Title: PI O-18:0_20:3

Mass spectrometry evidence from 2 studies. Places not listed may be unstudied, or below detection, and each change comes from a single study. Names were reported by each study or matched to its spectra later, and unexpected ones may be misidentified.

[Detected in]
- A549 cells (Homo sapiens); 1 study
- A549 cells (Homo sapiens with Rickettsia parkeri); 1 study
- bone marrow-derived macrophages (Mus musculus); 1 study

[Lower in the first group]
- LPS plus IFNγ vs untreated [bone marrow-derived macrophages from mice]: 4.4-fold (n=4)